Nucleolar protein 14 homolog (l(3)07882), Drosophila melanogaster [Q9VEJ2]

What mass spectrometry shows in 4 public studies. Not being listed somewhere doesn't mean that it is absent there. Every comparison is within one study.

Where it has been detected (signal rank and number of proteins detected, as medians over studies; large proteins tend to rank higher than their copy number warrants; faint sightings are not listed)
S2R+ cells — #2400 of 4200 (1 study)

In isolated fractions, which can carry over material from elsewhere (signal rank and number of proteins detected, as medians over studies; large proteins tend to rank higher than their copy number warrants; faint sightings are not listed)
Kc167 cells, nucleus — #830 of 3600 (1 study)
L2-4 cells, final pellet — #810 of 3300 (1 study)

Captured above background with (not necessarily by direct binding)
anti-GFP pull-downs from ovaries of transgenic Drosophila melanogaster flies | Vasa-GFP pull-down vs GFP alone | quantified only in Vasa (n=3)